# Mus musculus Lecithin retinol acyltransferase (Lrat) [Q9JI60]

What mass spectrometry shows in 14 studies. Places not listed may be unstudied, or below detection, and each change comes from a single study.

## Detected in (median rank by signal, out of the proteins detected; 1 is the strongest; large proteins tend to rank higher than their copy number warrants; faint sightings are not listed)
• lung: no. 4800 of 9100 (3 studies, 4100 to 6300)
• liver: no. 4500 of 7200 (10 studies, middle half 4200 to 4700)

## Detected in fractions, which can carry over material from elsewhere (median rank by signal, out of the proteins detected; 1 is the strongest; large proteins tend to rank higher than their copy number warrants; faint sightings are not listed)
• lung, extracellular vesicles: no. 790 of 2600 (1 study)

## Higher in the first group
• NPLC0393 vs no NPLC0393, both with CCl4 — liver of male C57BL/6 mice — 1.4x (n=3)

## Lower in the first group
• hepatocyte Tsc1 knockout with RagA GTP vs wild type — livers of adult female mice after 24 h fasting — 2.2x (n=4)
• bleomycin-induced fibrosis at day 28 vs healthy day 0 — lung tissue of mice — 2.5x (n=4)